cpa4, Carboxypeptidase A4, Danio rerio

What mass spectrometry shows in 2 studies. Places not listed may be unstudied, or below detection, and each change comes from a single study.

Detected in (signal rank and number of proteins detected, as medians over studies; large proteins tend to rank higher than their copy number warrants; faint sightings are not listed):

• gastrointestinal tract — rank 100 of 1700 (1 study)

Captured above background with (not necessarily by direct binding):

• AHA-labeled (4 mM, 48 h) vs unlabeled control [BONCAT (DBCO-agarose click) pull-downs from whole zebrafish larvae]: quantified only in AHA 48 h (n=3)
• AHA-labeled (12 h, day) vs unlabeled control [BONCAT (DBCO-agarose click) pull-downs from whole zebrafish larvae]: quantified only in AHA day (n=3)
• AHA-labeled (12 h, night) vs unlabeled control [BONCAT (DBCO-agarose click) pull-downs from whole zebrafish larvae]: quantified only in AHA night (n=3)